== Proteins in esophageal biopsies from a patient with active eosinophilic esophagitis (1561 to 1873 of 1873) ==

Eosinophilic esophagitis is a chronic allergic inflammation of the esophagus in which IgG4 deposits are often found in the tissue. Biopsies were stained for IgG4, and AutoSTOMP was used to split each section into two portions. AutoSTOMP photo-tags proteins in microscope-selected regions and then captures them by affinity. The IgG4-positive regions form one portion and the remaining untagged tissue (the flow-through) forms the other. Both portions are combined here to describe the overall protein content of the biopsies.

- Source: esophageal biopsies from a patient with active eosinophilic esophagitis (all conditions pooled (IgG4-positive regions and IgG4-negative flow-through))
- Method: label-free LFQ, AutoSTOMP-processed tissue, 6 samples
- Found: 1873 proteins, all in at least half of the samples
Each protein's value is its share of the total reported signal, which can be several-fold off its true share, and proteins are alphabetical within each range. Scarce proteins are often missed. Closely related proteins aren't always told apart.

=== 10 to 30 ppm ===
3-ketoacyl-CoA thiolase, peroxisomal (ACAA1); Cytosolic acyl coenzyme A thioester hydrolase (ACOT7); Long-chain-fatty-acid--CoA ligase 4 (ACSL4); Beta-centractin (ACTR1B); Disintegrin and metalloproteinase domain-containing protein 9 (ADAM9); Adenylosuccinate lyase (ADSL); Type-1 angiotensin II receptor-associated protein (AGTRAP); Aminoacyl tRNA synthase complex-interacting multifunctional protein 1 (AIMP1); Delta-1-pyrroline-5-carboxylate synthase (ALDH18A1); Chitobiosyldiphosphodolichol beta-mannosyltransferase (ALG1); Rabankyrin-5 (ANKFY1); Annexin A9 (ANXA9); Apoptosis inhibitor 5 (API5); Brefeldin A-inhibited guanine nucleotide-exchange protein 1 (ARFGEF1/ARFGEF2); Asporin (ASPN); ATP synthase peripheral stalk subunit d, mitochondrial (ATP5PD); V-type proton ATPase subunit C 1 (ATP6V1C1/ATP6V1C2); Mitochondrial chaperone BCS1 (BCS1L); Biglycan (BGN); eIF5-mimic protein 1 (BZW2); Uncharacterized protein C6orf132 (C6orf132); Caldesmon (CALD1); Adenylyl cyclase-associated protein 2 (CAP2).
Cysteine--tRNA ligase, cytoplasmic (CARS1); CD99 antigen (CD99); Cadherin-3 (CDH3); Phosphatidate cytidylyltransferase 1 (CDS1); Ceramide synthase 4 (CERS4); Cysteine and histidine-rich domain-containing protein 1 (CHORDC1); Cytoskeleton-associated protein 5 (CKAP5); Carboxymethylenebutenolidase homolog (CMBL); UMP-CMP kinase (CMPK1); CCHC-type zinc finger nucleic acid binding protein (CNBP); COP9 signalosome complex subunit 6 (COPS6); Cleavage and polyadenylation specificity factor subunit 6 (CPSF6); Cellular retinoic acid-binding protein 2 (CRABP2); Cyclic AMP-responsive element-binding protein 3-like protein 4 (CREB3L4); Protein disulfide isomerase CRELD1 (CRELD1); Cysteine-rich protein 2 (CRIP2); Beta/gamma crystallin domain-containing protein 2 (CRYBG2); Cold shock domain-containing protein E1 (CSDE1); Tyrosine-protein kinase CSK (CSK); Casein kinase II subunit alpha' (CSNK2A2); Cullin-3 (CUL3); Cytochrome P450 20A1 (CYP20A1); Cytochrome P450 4F12 (CYP4F12).
Dystroglycan 1 (DAG1); D-dopachrome decarboxylase (DDT/DDTL); Protein DEK (DEK); Disco-interacting protein 2 homolog B (DIP2B); H/ACA ribonucleoprotein complex subunit DKC1 (DKC1); DnaJ homolog subfamily B member 11 (DNAJB11); DnaJ homolog subfamily C member 11 (DNAJC11); Desmocollin-1 (DSC1); Thymidylate kinase (DTYMK); Enoyl-CoA hydratase, mitochondrial (ECHS1); Protein EFR3 homolog A (EFR3A); Eukaryotic translation initiation factor 2 subunit 2 (EIF2S2); Eukaryotic translation initiation factor 3 subunit G (EIF3G); Eukaryotic translation initiation factor 4E (EIF4E); Eukaryotic translation initiation factor 4H (EIF4H); ELMO domain-containing protein 2 (ELMOD2); Echinoderm microtubule-associated protein-like 2 (EML2); Uridylate-specific endoribonuclease (ENDOU); Endoglin (ENG); Ephrin type-A receptor 1 (EPHA1); Persulfide dioxygenase ETHE1, mitochondrial (ETHE1); Protein FAM3D (FAM3D); Fibrillin-1 (FBN1).
Filaggrin (FLG); Ras GTPase-activating protein-binding protein 2 (G3BP2); Galactose mutarotase (GALM); Gamma-glutamyl hydrolase (GGH); Glycosyltransferase 8 domain-containing protein 2 (GLT8D2); Mannose-1-phosphate guanylyltransferase regulatory subunit alpha (GMPPA); Golgin subfamily A member 2 (GOLGA2); Golgi pH regulator B (GPR89B/GPR89A); Retinoic acid-induced protein 3 (GPRC5A); Phospholipid hydroperoxide glutathione peroxidase GPX4 (GPX4); Probable glutathione peroxidase 8 (GPX8); Glutathione synthetase (GSS); General transcription factor II-I (GTF2I); Glycogenin-1 (GYG1); GDH/6PGL endoplasmic bifunctional protein (H6PD); Hydroxyacylglutathione hydrolase, mitochondrial (HAGH); Heterogeneous nuclear ribonucleoprotein A/B (HNRNPAB); Hypoxanthine-guanine phosphoribosyltransferase (HPRT1); Heparan sulfate 2-O-sulfotransferase 1 (HS2ST1); Immunoglobulin heavy constant gamma 4 (IGHG4); Immunoglobulin heavy variable 3-72 (IGHV3-72/IGHV3-73/IGHV3-15); Integrin beta-3 (ITGB3); Integrin beta-5 (ITGB5).
Kallikrein-11 (KLK11); Importin subunit alpha-1 (KPNA2); Keratin, type I cuticular Ha6 (KRT36); Keratin-associated protein 13-4 (KRTAP13-4); Kynurenine--oxoglutarate transaminase 3 (KYAT3); Ladinin-1 (LAD1); Laminin subunit alpha-3 (LAMA3); Laminin subunit beta-1 (LAMB1); LanC-like protein 2 (LANCL2); LIM and senescent cell antigen-like-containing domain protein 1 (LIMS1); LLGL scribble cell polarity complex component 2 (LLGL2); Lumican (LUM); ADP-ribose glycohydrolase MACROD1 (MACROD1); Melanoma-associated antigen D2 (MAGED2); Mesencephalic astrocyte-derived neurotrophic factor (MANF); Microtubule-associated protein 1A (MAP1A); DNA replication licensing factor MCM6 (MCM6); Malate dehydrogenase, cytoplasmic (MDH1); NAD-dependent malic enzyme, mitochondrial (ME2); Lysosomal dipeptide transporter MFSD1 (MFSD1); Alpha-1,3-mannosyl-glycoprotein 2-beta-N-acetylglucosaminyltransferase (MGAT1); Macrophage migration inhibitory factor (MIF); 72 kDa type IV collagenase (MMP2).
MMS19 nucleotide excision repair protein homolog (MMS19); Protein MON2 homolog (MON2); Mitochondrial pyruvate carrier 2 (MPC2); Myelin protein zero-like protein 1 (MPZL1); Maestro heat-like repeat-containing protein family member 1 (MROH1); Small ribosomal subunit protein mS27 (MRPS27); Matrix remodeling-associated protein 8 (MXRA8); Unconventional myosin-Ie (MYO1E); Alpha-N-acetylglucosaminidase (NAGLU); NAD(P)H-hydrate epimerase (NAXE); Neurochondrin (NCDN); NADH dehydrogenase [ubiquinone] 1 beta subcomplex subunit 11, mitochondrial (NDUFB11); NADH dehydrogenase [ubiquinone] 1 beta subcomplex subunit 8, mitochondrial (NDUFB8); E3 ubiquitin-protein ligase NEDD4 (NEDD4/NEDD4L); Serine/threonine-protein kinase Nek9 (NEK9); Protein Niban 1 (NIBAN1); Deaminated glutathione amidase (NIT1); Neurolysin, mitochondrial (NLN); Nuclear pore complex protein Nup133 (NUP133); Nuclear pore complex protein Nup85 (NUP85); Prolyl 3-hydroxylase 1 (P3H1); Procollagen C-endopeptidase enhancer 1 (PCOLCE); Pyruvate dehydrogenase E1 component subunit alpha, somatic form, mitochondrial (PDHA1).
Pyridoxal-dependent decarboxylase domain-containing protein 1 (PDXDC1/PDXDC2P); Serine/threonine-protein phosphatase PGAM5, mitochondrial (PGAM5); Phosphopentomutase (PGM2); Membrane-associated progesterone receptor component 1 (PGRMC1); Phosphatidylinositol 4-kinase type 2-alpha (PI4K2A); Phosphatidylinositol 4-kinase alpha (PI4KA); Piezo-type mechanosensitive ion channel component 1 (PIEZO1); Phospholipid phosphatase 3 (PLPP3); Serine/threonine-protein phosphatase 2A 56 kDa regulatory subunit delta isoform (PPP2R5D); Serine/threonine-protein phosphatase 2A 56 kDa regulatory subunit epsilon isoform (PPP2R5E); Serine/threonine-protein phosphatase 4 regulatory subunit 1 (PPP4R1); Peroxiredoxin-5, mitochondrial (PRDX5); cGMP-dependent protein kinase 1 (PRKG1); Presenilin-2 (PSEN2/PSEN1); Proteasome subunit beta type-8 (PSMB8); 26S proteasome regulatory subunit 6A (PSMC3); Proteasome assembly chaperone 2 (PSMG2); Phosphatidylserine synthase 1 (PTDSS1); Queuosine 5'-phosphate N-glycosylase/hydrolase (QNG1); Ras GTPase-activating protein 1 (RASA1); RNA-binding protein 14 (RBM14); RNA-binding motif protein, X chromosome (RBMX/RBMXL1); Protein RCC2 (RCC2).
Transcription factor p65 (RELA); Man(5)GlcNAc(2)-PP-dolichol translocation protein RFT1 (RFT1); GTP-binding protein Rheb (RHEB); Mitochondrial Rho GTPase 1 (RHOT1); Regulator of microtubule dynamics protein 3 (RMDN3); Rho-associated protein kinase 2 (ROCK2); Large ribosomal subunit protein eL36 (RPL36); Ras-related protein R-Ras2 (RRAS2); RRP12-like protein (RRP12); Ribosomal L1 domain-containing protein 1 (RSL1D1); RUS family member 1 (RUSF1); Specifically androgen-regulated gene protein (SARG); Protein SCO1 homolog, mitochondrial (SCO1); Sterol carrier protein 2 (SCP2); Retinoid-inducible serine carboxypeptidase (SCPEP1); SEC23-interacting protein (SEC23IP); Protein transport protein Sec24A (SEC24A); Protein transport protein Sec24B (SEC24B); SERPINE1 mRNA-binding protein 1 (SERBP1); Serine incorporator 1 (SERINC1); Serpin B8 (SERPINB8); Monocarboxylate transporter 1 (SLC16A1); Mitochondrial carnitine/acylcarnitine carrier protein (SLC25A20).
Band 3 anion transport protein (SLC4A1); Schlafen family member 5 (SLFN5); Stromal membrane-associated protein 1 (SMAP1); Small nuclear ribonucleoprotein Sm D3 (SNRPD3); Proto-oncogene tyrosine-protein kinase Src (SRC); Suppressor of tumorigenicity 14 protein (ST14); STE20/SPS1-related proline-alanine-rich protein kinase (STK39); Syntaxin-binding protein 3 (STXBP3); Succinate--CoA ligase [ADP-forming] subunit beta, mitochondrial (SUCLA2); Synaptotagmin-like protein 1 (SYTL1); TBC1 domain family member 2A (TBC1D2); Transforming growth factor beta-1-induced transcript 1 protein (TGFB1I1); Transmembrane emp24 domain-containing protein 1 (TMED1); Transmembrane emp24 domain-containing protein 5 (TMED5); Transmembrane protein 14C (TMEM14C); Torsin-1A (TOR1A); Translocating chain-associated membrane protein 2 (TRAM2); Transcription intermediary factor 1-beta (TRIM28); TRIO and F-actin-binding protein (TRIOBP); Thyroid receptor-interacting protein 6 (TRIP6); tRNA methyltransferase 10 homolog C (TRMT10C); Thiosulfate sulfurtransferase (TST); Tetratricopeptide repeat protein 39C (TTC39C).
Ubiquitin-associated protein 2-like (UBAP2L); Ubiquitin-conjugating enzyme E2 variant 1 (UBE2V1/UBE2V2); Ubiquitin-conjugating enzyme E2 Z (UBE2Z); Ubiquilin-2 (UBQLN2); UBX domain-containing protein 4 (UBXN4); Ubiquitin carboxyl-terminal hydrolase isozyme L3 (UCHL3); Ubiquitin-fold modifier-conjugating enzyme 1 (UFC1); Ubiquitin recognition factor in ER-associated degradation protein 1 (UFD1); Ubiquitin carboxyl-terminal hydrolase 14 (USP14); VPS35 endosomal protein-sorting factor-like (VPS35L); Vacuolar protein sorting-associated protein 4B (VPS4B); Wolframin (WFS1).

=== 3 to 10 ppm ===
ATP-binding cassette sub-family F member 2 (ABCF2); Acyl-coenzyme A thioesterase 9, mitochondrial (ACOT9); Proteasomal ubiquitin receptor ADRM1 (ADRM1); Adenylate kinase isoenzyme 5 (AK5); Mitochondrial 10-formyltetrahydrofolate dehydrogenase (ALDH1L2); AMP deaminase 2 (AMPD2); Adenine phosphoribosyltransferase (APRT); Rho guanine nucleotide exchange factor 10-like protein (ARHGEF10L); Outer mitochondrial transmembrane helix translocase (ATAD1); Atlastin-1 (ATL1); ATP synthase F(0) complex subunit g, mitochondrial (ATP5MG); Bargin (BARGIN/SH3BP1); Complement C3 (C3); Caspase-3 (CASP3); Endosialin (CD248); Cell division cycle protein 16 homolog (CDC16); Hsp90 co-chaperone Cdc37 (CDC37); CUB domain-containing protein 1 (CDCP1); Cocaine esterase (CES2); Coatomer subunit gamma-2 (COPG2); COP9 signalosome complex subunit 5 (COPS5); Heme A synthase COX15 (COX15); Deoxyribose-phosphate aldolase (DERA); Disks large homolog 1 (DLG1); DnaJ homolog subfamily B member 6 (DNAJB6/DNAJB3); DnaJ homolog subfamily C member 3 (DNAJC3); Dipeptidyl peptidase 2 (DPP7); Dual oxidase maturation factor 1 (DUOXA1); Epithelial splicing regulatory protein 2 (ESRP2); F-box only protein 7 (FBXO7).
Peptidyl-prolyl cis-trans isomerase FKBP4 (FKBP4); Filaggrin-2 (FLG2); Protein farnesyltransferase subunit beta (FNTB); Polypeptide N-acetylgalactosaminyltransferase 3 (GALNT3); Glycolipid transfer protein (GLTP); Gremlin-1 (GREM1/GREM2); HIG1 domain family member 1A, mitochondrial (HIGD1A); Heterochromatin protein 1-binding protein 3 (HP1BP3); Laminin subunit alpha-5 (LAMA5); Laminin subunit beta-3 (LAMB3); LIM domain and actin-binding protein 1 (LIMA1); Ensconsin (MAP7); Mitogen-activated protein kinase 13 (MAPK13); Motile sperm domain-containing protein 2 (MOSPD2); Large ribosomal subunit protein bL19m (MRPL19); NADH dehydrogenase [ubiquinone] 1 alpha subcomplex subunit 12 (NDUFA12); Nidogen-2 (NID2); Nucleolar protein 56 (NOP56); Nucleoporin NUP188 (NUP188); Nuclear pore complex protein Nup98-Nup96 (NUP98); 2'-5'-oligoadenylate synthase 3 (OAS3); Oxysterol-binding protein 1 (OSBP); Prolyl 4-hydroxylase subunit alpha-2 (P4HA2); Poly [ADP-ribose] polymerase 1 (PARP1); Proliferating cell nuclear antigen (PCNA); Protein disulfide-isomerase A5 (PDIA5); Phosphoinositide 3-kinase regulatory subunit 4 (PIK3R4); PITH domain-containing protein 1 (PITHD1); Serine/threonine-protein kinase N2 (PKN2); Plakophilin-2 (PKP2).
Peptidyl-prolyl cis-trans isomerase H (PPIH); Major prion protein (PRNP); Ras-related protein Rab-13 (RAB13); Ras-related protein Rab-38 (RAB38); Regulator of microtubule dynamics protein 1 (RMDN1); Protein XRP2 (RP2); Sideroflexin-3 (SFXN3); Serine hydroxymethyltransferase, cytosolic (SHMT1); Sulfate transporter (SLC26A2); Sodium-coupled neutral amino acid symporter 2 (SLC38A2); SWI/SNF-related matrix-associated actin-dependent regulator of chromatin subfamily A member 5 (SMARCA5/SMARCA1); Spermine synthase (SMS); Small nuclear ribonucleoprotein Sm D1 (SNRPD1); Sorting nexin-8 (SNX8); 3-oxo-5-alpha-steroid 4-dehydrogenase 1 (SRD5A1); Supervillin (SVIL); Nucleolysin TIAR (TIAL1/TIA1); Transmembrane protein 120A (TMEM120A); DNA topoisomerase 1 (TOP1); Trafficking protein particle complex subunit 3 (TRAPPC3); Splicing factor U2AF 35 kDa subunit (U2AF1); Ubiquitin-like modifier-activating enzyme 7 (UBA7); Actin-binding protein WASF2 (WASF2/WASF3); Zinc finger CCCH-type antiviral protein 1 (ZC3HAV1).

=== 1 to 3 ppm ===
Anoctamin-6 (ANO6); Armadillo-like helical domain-containing protein 3 (ARMH3); Collagen alpha-5(VI) chain (COL6A5); Inhibitor of nuclear factor kappa-B kinase subunit beta (IKBKB); Laminin subunit gamma-2 (LAMC2); Plastin-2 (LCP1); Condensin complex subunit 1 (NCAPD2); Sister chromatid cohesion protein PDS5 homolog B (PDS5B); cAMP-dependent protein kinase type II-alpha regulatory subunit (PRKAR2A); Nucleoprotein TPR (TPR).